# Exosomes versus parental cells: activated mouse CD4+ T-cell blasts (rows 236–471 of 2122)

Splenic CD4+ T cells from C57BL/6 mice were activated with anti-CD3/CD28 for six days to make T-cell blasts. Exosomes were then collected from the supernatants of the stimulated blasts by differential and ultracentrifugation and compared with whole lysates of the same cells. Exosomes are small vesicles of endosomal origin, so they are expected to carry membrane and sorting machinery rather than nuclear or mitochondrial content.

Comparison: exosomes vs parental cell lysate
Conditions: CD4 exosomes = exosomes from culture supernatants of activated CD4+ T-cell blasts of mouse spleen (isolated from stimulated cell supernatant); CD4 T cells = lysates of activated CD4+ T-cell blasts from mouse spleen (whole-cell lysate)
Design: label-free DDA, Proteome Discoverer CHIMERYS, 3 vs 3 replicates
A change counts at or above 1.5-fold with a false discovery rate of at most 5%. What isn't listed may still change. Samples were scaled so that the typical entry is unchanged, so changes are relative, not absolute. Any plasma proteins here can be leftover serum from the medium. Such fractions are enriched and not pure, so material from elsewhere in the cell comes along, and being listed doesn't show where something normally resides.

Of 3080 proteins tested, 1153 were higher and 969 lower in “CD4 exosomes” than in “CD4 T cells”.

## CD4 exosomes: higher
gene	protein_id	name	factor	same_direction_in
Anxa4	P97429	Annexin A4	83×	3/3
Abcc4	E9Q236	ATP-binding cassette sub-family C member 4	81×	3/3
Mvb12a	Q78HU3	Multivesicular body subunit 12A	80×	3/3
Q8C708	Q8C708	Transmembrane protein C16orf54 homolog	80×	3/3
Cib1	Q9Z0F4	Calcium and integrin-binding protein 1	80×	3/3
Nherf1	P70441	Na(+)/H(+) exchange regulatory cofactor NHE-RF1	79×	3/3
Rras2	P62071	Ras-related protein R-Ras2	79×	3/3
Rap2a	Q80ZJ1	Ras-related protein Rap-2a	78×	3/3
Rbm5	Q91YE7	RNA-binding protein 5	77×	3/3
Cd48	P18181	CD48 antigen	77×	3/3
Dip2b	Q3UH60	Disco-interacting protein 2 homolog B	77×	3/3
P01851	P01851	T-cell receptor beta-2 chain C region	77×	3/3
Ly9	Q01965	T-lymphocyte surface antigen Ly-9	77×	3/3
Exoc2	Q9D4H1	Exocyst complex component 2	75×	3/3
Itgal	P24063	Integrin alpha-L	74×	3/3
Gbf1	Q6DFZ1	Golgi-specific brefeldin A-resistance guanine nucleotide exchange factor 1	74×	3/3
Xpr1	Q9Z0U0	Solute carrier family 53 member 1	72×	3/3
H2-T23	P06339	H-2 class I histocompatibility antigen, D-37 alpha chain	71×	3/3
Cldnd1	Q9CQX5	Claudin domain-containing protein 1	71×	3/3
Rdx	P26043	Radixin	70×	3/3
Kif14	L0N7N1	Kinesin-like protein KIF14	69×	3/3
Sec11a	Q9R0P6	Signal peptidase complex catalytic subunit SEC11A	69×	3/3
Ppp1r9b	Q6R891	Neurabin-2	68×	3/3
Serinc1	Q9QZI8	Serine incorporator 1	68×	3/3
Vps28	Q9D1C8	Vacuolar protein sorting-associated protein 28 homolog	67×	3/3
Bsg	P18572	Basigin	67×	3/3
Tmc6	Q7TN60	Transmembrane channel-like protein 6	67×	3/3
Chmp1a	Q921W0	Charged multivesicular body protein 1a	66×	3/3
Fcho1	Q8K285	F-BAR domain only protein 1	66×	3/3
Rab35	Q6PHN9	Ras-related protein Rab-35	66×	3/3
Cd44	P15379	CD44 antigen	66×	3/3
Slc39a10	Q6P5F6	Zinc transporter ZIP10	66×	3/3
Slc44a2	Q8BY89	Choline transporter-like protein 2	66×	3/3
Slc3a2	P10852	Amino acid transporter heavy chain SLC3A2	66×	3/3
Rab8b	P61028	Ras-related protein Rab-8B	65×	3/3
Taok3	Q8BYC6	Serine/threonine-protein kinase TAO3	64×	3/3
Vma12	Q5SYH2	Vacuolar ATPase assembly protein VMA12	64×	3/3
Armh3	Q6PD19	Armadillo-like helical domain-containing protein 3	63×	3/3
Tk1	P04184	Thymidine kinase, cytosolic	62×	3/3
Dtnb	O70585	Dystrobrevin beta	62×	3/3
Ttyh3	Q6P5F7	Protein tweety homolog 3	62×	3/3
Vps37b	Q8R0J7	Vacuolar protein sorting-associated protein 37B	61×	3/3
Stub1	Q9WUD1	E3 ubiquitin-protein ligase CHIP	61×	3/3
Ezr	P26040	Ezrin	61×	3/3
Cd8a	P01731	T-cell surface glycoprotein CD8 alpha chain	61×	3/3
Tbca	P48428	Tubulin-specific chaperone A	61×	3/3
Slc6a6	O35316	Sodium- and chloride-dependent taurine transporter	60×	3/3
Map4k4	P97820	Mitogen-activated protein kinase kinase kinase kinase 4	59×	3/3
Brox	Q8K2Q7	BRO1 domain-containing protein BROX	59×	3/3
Ehd1	Q9WVK4	EH domain-containing protein 1	59×	3/3
Msn	P26041	Moesin	58×	3/3
Cd3g	P11942	T-cell surface glycoprotein CD3 gamma chain	57×	3/3
Ehd4	Q9EQP2	EH domain-containing protein 4	57×	3/3
Lat	O54957	Linker for activation of T-cells family member 1	57×	3/3
Acbd3	Q8BMP6	Golgi resident protein GCP60	56×	3/3
Ccr5	P51682	C-C chemokine receptor type 5	56×	3/3
Adgre5	Q9Z0M6	Adhesion G protein-coupled receptor E5	55×	3/3
Dpp4	P28843	Dipeptidyl peptidase 4	54×	3/3
Ano6	Q6P9J9	Anoctamin-6	54×	3/3
Gzmc	P08882	Granzyme C	54×	3/3
Klhl6	Q6V595	Kelch-like protein 6	53×	3/3
Abcb1b	P06795	ATP-dependent translocase ABCB1	51×	3/3
Flot2	Q60634	Flotillin-2	51×	3/3
Rala	P63321	Ras-related protein Ral-A	51×	3/3
Ascc3	E9PZJ8	Activating signal cointegrator 1 complex subunit 3	51×	3/3
Sypl1	O09117	Synaptophysin-like protein 1	51×	3/3
Slc4a7	Q8BTY2	Sodium bicarbonate cotransporter 3	51×	3/3
Ubac2	Q8R1K1	Ubiquitin-associated domain-containing protein 2	50×	3/3
Itgb1	P09055	Integrin beta-1	50×	3/3
Icam2	P35330	Intercellular adhesion molecule 2	49×	3/3
Pdcd6ip	Q9WU78	Programmed cell death 6-interacting protein	49×	3/3
Gpr171	Q8BG55	G-protein coupled receptor 171	49×	3/3
Sltm	Q8CH25	SAFB-like transcription modulator	49×	3/3
Emb	P21995	Embigin	49×	3/3
Vsir	Q9D659	V-type immunoglobulin domain-containing suppressor of T-cell activation	49×	3/3
Efr3a	Q8BG67	Protein EFR3 homolog A	48×	3/3
Alcam	Q61490	CD166 antigen	48×	3/3
Dnajb6	O54946	DnaJ homolog subfamily B member 6	47×	3/3
Kpna6	O35345	Importin subunit alpha-7	46×	3/3

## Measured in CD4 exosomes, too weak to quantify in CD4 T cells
gene	protein_id	protein_name	replicates_detected
Ptger4	P32240	Prostaglandin E2 receptor EP4 subtype	3/3
Ccr2	P51683	C-C chemokine receptor type 2	3/3
Ormdl2	Q9CQZ0	ORM1-like protein 2	3/3
Dsp	E9Q557	Desmoplakin	3/3
Mup18	A2BIM8	Major urinary protein 18	3/3
Pip5k1a	P70182	Phosphatidylinositol 4-phosphate 5-kinase type-1 alpha	3/3
Adam8	Q05910	Disintegrin and metalloproteinase domain-containing protein 8	3/3
Htra4	A2RT60	Serine protease HTRA4	3/3
Scfd2	Q8BTY8	Sec1 family domain-containing protein 2	3/3
Klra1	P20937	T-cell surface glycoprotein YE1/48	3/3
Ubash3b	Q8BGG7	Ubiquitin-associated and SH3 domain-containing protein B	3/3
Yipf1	Q91VU1	Protein YIPF1	3/3
Kctd10	Q922M3	BTB/POZ domain-containing adapter for CUL3-mediated RhoA degradation protein 3	3/3
Cnpy3	Q9DAU1	Protein canopy homolog 3	3/3
Prag1	Q571I4	Inactive tyrosine-protein kinase PRAG1	3/3
Rhob	P62746	Rho-related GTP-binding protein RhoB	3/3
Col1a1	P11087	Collagen alpha-1(I) chain	3/3
Snx18	Q91ZR2	Sorting nexin-18	3/3
Ccdc69	Q3TCJ8	Coiled-coil domain-containing protein 69	3/3
Ripor1	Q68FE6	Rho family-interacting cell polarization regulator 1	3/3
Fam3a	Q9D8T0	Protein FAM3A	3/3
Ncf1	Q09014	Neutrophil cytosol factor 1	3/3
Wdr20	Q9D5R2	WD repeat-containing protein 20	3/3
Il27ra	O70394	Interleukin-27 receptor subunit alpha	3/3
Adcy3	Q8VHH7	Adenylate cyclase type 3	3/3
Eif2ak4	Q9QZ05	eIF-2-alpha kinase GCN2	3/3
Llgl1	Q80Y17	Lethal(2) giant larvae protein homolog 1	3/3
Stam2	O88811	Signal transducing adapter molecule 2	3/3
Cd55	Q61475	Complement decay-accelerating factor, GPI-anchored	3/3
Tnfaip8l1	Q8K288	Tumor necrosis factor alpha-induced protein 8-like protein 1	3/3
Dcun1d3	Q8K0V2	DCN1-like protein 3	3/3
Arl13b	Q640N2	ADP-ribosylation factor-like protein 13B	3/3
Diaph2	O70566	Protein diaphanous homolog 2	3/3
Nrn1	Q8CFV4	Neuritin	3/3
Nlrc3	Q5DU56	Protein NLRC3	3/3
Stk11	Q9WTK7	Serine/threonine-protein kinase STK11	3/3
Relt	Q8BX43	Tumor necrosis factor receptor superfamily member 19L	3/3
Insr	P15208	Insulin receptor	3/3
Dipk2a	Q3USZ8	Divergent protein kinase domain 2A	3/3
Avil	O88398	Advillin	3/3
Ece1	Q4PZA2	Endothelin-converting enzyme 1	3/3
Ly6e	Q64253	Lymphocyte antigen 6E	3/3
Calhm2	Q8VEC4	Calcium homeostasis modulator protein 2	3/3
Tmem154	Q8C4Q9	Transmembrane protein 154	3/3
Trat1	Q3UU67	T-cell receptor-associated transmembrane adapter 1	3/3
Ei24	Q61070	Etoposide-induced protein 2.4	3/3
Igflr1	Q3U4N7	IGF-like family receptor 1	3/3
Igf1r	Q60751	Insulin-like growth factor 1 receptor	3/3
Lrrc8d	Q8BGR2	Volume-regulated anion channel subunit LRRC8D	3/3
Col6a1	Q04857	Collagen alpha-1(VI) chain	3/3
Tollip	Q9QZ06	Toll-interacting protein	3/3
Cmip	Q9D486	C-Maf-inducing protein	3/3
Arhgap10	Q6Y5D8	Rho GTPase-activating protein 10	3/3
Slc4a2	P13808	Anion exchange protein 2	3/3
Mgrn1	Q9D074	E3 ubiquitin-protein ligase MGRN1	3/3
Socs1	O35716	Suppressor of cytokine signaling 1	3/3
Arap1	Q4LDD4	Arf-GAP with Rho-GAP domain, ANK repeat and PH domain-containing protein 1	3/3
Abca3	Q8R420	Phospholipid-transporting ATPase ABCA3	3/3
Actr8	Q8R2S9	Actin-related protein 8	3/3
Gpx3	P46412	Glutathione peroxidase 3	3/3
Khnyn	Q80U38	Protein KHNYN	3/3
Hint3	Q9CPS6	Adenosine 5'-monophosphoramidase HINT3	3/3
Pkp4	Q68FH0	Plakophilin-4	3/3
Srgap3	Q812A2	SLIT-ROBO Rho GTPase-activating protein 3	3/3
Arhgap12	Q8C0D4	Rho GTPase-activating protein 12	3/3
Pacsin1	Q61644	Protein kinase C and casein kinase substrate in neurons protein 1	3/3
Rfk	Q8CFV9	Riboflavin kinase	3/3
Serping1	P97290	Plasma protease C1 inhibitor	3/3
Abcc5	Q9R1X5	ATP-binding cassette sub-family C member 5	3/3
Marveld1	Q7TQJ1	MARVEL domain-containing protein 1	3/3
Prdm10	Q3UTQ7	PR domain zinc finger protein 10	3/3
Spns1	Q8R0G7	Protein spinster homolog 1	3/3
Gpsm2	Q8VDU0	G-protein-signaling modulator 2	3/3
Lats1	Q8BYR2	Serine/threonine-protein kinase LATS1	3/3
Sppl2b	Q3TD49	Signal peptide peptidase-like 2B	3/3
Kiaa0319l	Q8K135	Dyslexia-associated protein KIAA0319-like protein	3/3
Atp8a1	P70704	Phospholipid-transporting ATPase IA	3/3
Rxra	P28700	Retinoic acid receptor RXR-alpha	3/3

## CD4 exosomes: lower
gene	accession	name	factor	same_direction_in
Rpl7l1	Q9D8M4	Large ribosomal subunit protein uL30-like 1	43×	3/3
Cluh	Q5SW19	Clustered mitochondria protein homolog	41×	2/2
Ikzf1	Q03267	DNA-binding protein Ikaros	39×	3/3
Snrpe	P62305	Small nuclear ribonucleoprotein E	39×	2/2
Plekha2	Q9ERS5	Pleckstrin homology domain-containing family A member 2	39×	2/2
Uchl5	Q9WUP7	Ubiquitin carboxyl-terminal hydrolase isozyme L5	38×	3/3
Skic3	F8VPK0	Superkiller complex protein 3	37×	2/2
Ints1	Q6P4S8	Integrator complex subunit 1	37×	2/2
Cycs	P62897	Cytochrome c, somatic	36×	2/2
Mrpl49	Q9CQ40	Large ribosomal subunit protein mL49	36×	2/2
Mphosph10	Q810V0	U3 small nucleolar ribonucleoprotein protein MPP10	36×	2/2
Ccnd2	P30280	G1/S-specific cyclin-D2	36×	3/3
Psmd9	Q9CR00	26S proteasome non-ATPase regulatory subunit 9	35×	2/2
Cul4b	A2A432	Cullin-4B	35×	3/3
Ctr9	Q62018	RNA polymerase-associated protein CTR9 homolog	34×	3/3
Stat4	P42228	Signal transducer and activator of transcription 4	34×	2/2
Dnm1l	Q8K1M6	Dynamin-1-like protein	34×	3/3
Golga3	P55937	Golgin subfamily A member 3	34×	2/2
Tsr1	Q5SWD9	Pre-rRNA-processing protein TSR1 homolog	32×	2/2
Urb1	Q571H0	Nucleolar pre-ribosomal-associated protein 1	32×	2/2
Manf	Q9CXI5	Mesencephalic astrocyte-derived neurotrophic factor	32×	3/3
Nit2	Q9JHW2	Omega-amidase NIT2	31×	2/2
Naca	P70670	Nascent polypeptide-associated complex subunit alpha, muscle-specific form	31×	3/3
Golph3	Q9CRA5	Golgi phosphoprotein 3	30×	2/2
Vdac3	Q60931	Non-selective voltage-gated ion channel VDAC3	30×	3/3
Sufu	Q9Z0P7	Suppressor of fused homolog	30×	2/2
Rfc1	P35601	Replication factor C subunit 1	29×	2/2
Nisch	Q80TM9	Nischarin	29×	2/2
Ccar1	Q8CH18	Cell division cycle and apoptosis regulator protein 1	29×	3/3
Gstp1	P19157	Glutathione S-transferase P 1	29×	2/2
Cpox	P36552	Oxygen-dependent coproporphyrinogen-III oxidase, mitochondrial	29×	2/2
Hat1	Q8BY71	Histone acetyltransferase type B catalytic subunit	28×	2/2
Impdh1	P50096	Inosine-5'-monophosphate dehydrogenase 1	28×	3/3
Srm	Q64674	Spermidine synthase	28×	3/3
Adk	P55264	Adenosine kinase	28×	3/3
Timeless	Q9R1X4	Protein timeless homolog	28×	2/2
Fkbp2	P45878	Peptidyl-prolyl cis-trans isomerase FKBP2	28×	2/2
Kat7	Q5SVQ0	Histone acetyltransferase KAT7	28×	2/2
Atp5f1b	P56480	ATP synthase F(1) complex catalytic subunit beta, mitochondrial	27×	3/3
Ttc39b	Q8BYY4	Tetratricopeptide repeat protein 39B	27×	2/2
Baz1b	Q9Z277	Tyrosine-protein kinase BAZ1B	27×	3/3
Nup43	P59235	Nucleoporin Nup43	27×	3/3
Gclc	P97494	Glutamate--cysteine ligase catalytic subunit	27×	2/2
Fau	P62862	Ubiquitin-like FUBI-ribosomal protein eS30 fusion protein	26×	2/2
Arhgef2	Q60875	Rho guanine nucleotide exchange factor 2	26×	2/2
Gtf2b	P62915	Transcription initiation factor IIB	26×	2/2
Lrrc20	Q8CI70	Leucine-rich repeat-containing protein 20	26×	2/2
Rps17	P63276	Small ribosomal subunit protein eS17	26×	3/3
Tubg1	P83887	Tubulin gamma-1 chain	26×	2/2
Emc3	Q99KI3	ER membrane protein complex subunit 3	25×	3/3
Sting1	Q3TBT3	Stimulator of interferon genes protein	25×	3/3
Gfm1	Q8K0D5	Elongation factor G, mitochondrial	25×	3/3
Zwilch	Q8R060	Protein zwilch homolog	25×	2/2
Cbx5	Q61686	Chromobox protein homolog 5	25×	2/2
Parp1	P11103	Poly [ADP-ribose] polymerase 1	25×	3/3
Nfkb2	Q9WTK5	Nuclear factor NF-kappa-B p100 subunit	25×	2/2
Farsb	Q9WUA2	Phenylalanine--tRNA ligase beta subunit	25×	2/2
Ctcf	Q61164	Transcriptional repressor CTCF	25×	2/2
Usp15	Q8R5H1	Ubiquitin carboxyl-terminal hydrolase 15	25×	3/3
Uhrf1	Q8VDF2	E3 ubiquitin-protein ligase UHRF1	25×	2/2
Cbx3	P23198	Chromobox protein homolog 3	24×	3/3
Cwf19l1	Q8CI33	CWF19-like protein 1	24×	2/2
Sdad1	Q80UZ2	Protein SDA1 homolog	24×	2/2
Cpsf3	Q9QXK7	Cleavage and polyadenylation specificity factor subunit 3	24×	3/3
Xpo5	Q924C1	Exportin-5	24×	3/3
Cyld	Q80TQ2	Ubiquitin carboxyl-terminal hydrolase CYLD	23×	3/3
Chek1	O35280	Serine/threonine-protein kinase Chk1	23×	3/3
Tomm40	Q9QYA2	Mitochondrial import receptor subunit TOM40 homolog	23×	3/3
Ppan	Q91YU8	Suppressor of SWI4 1 homolog	22×	3/3
Rcl1	Q9JJT0	RNA 3'-terminal phosphate cyclase-like protein	22×	2/2
Idh2	P54071	Isocitrate dehydrogenase [NADP], mitochondrial	22×	3/3
Vps33a	Q9D2N9	Vacuolar protein sorting-associated protein 33A	22×	3/3
Xpo6	Q924Z6	Exportin-6	22×	3/3
Rsl1d1	Q8BVY0	Ribosomal L1 domain-containing protein 1	22×	3/3
Nsa2	Q9CR47	Ribosome biogenesis protein NSA2 homolog	22×	3/3
Ap4e1	Q80V94	AP-4 complex subunit epsilon-1	22×	3/3
Cnbp	P53996	CCHC-type zinc finger nucleic acid binding protein	22×	2/2
Ubtf	P25976	Nucleolar transcription factor 1	21×	3/3
Safb	D3YXK2	Scaffold attachment factor B1	21×	2/2